# LDBPK_230430 ATP-binding cassette protein subfamily G, member 5, putative in Leishmania donovani [E9BG63]

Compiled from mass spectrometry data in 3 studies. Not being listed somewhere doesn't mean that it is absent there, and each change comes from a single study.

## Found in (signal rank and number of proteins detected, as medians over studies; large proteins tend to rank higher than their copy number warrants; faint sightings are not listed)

  cultured cells	rank 870 of 5600 (3 studies, 250 to 3300)
  axenic amastigotes	rank 1400 of 2500 (1 study)

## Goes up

  Leishmania donovani ornithine decarboxylase deletion (del-odc) promastigotes | 48 h putrescine starvation vs putrescine-supplemented 0 h | 1.3x (n=3)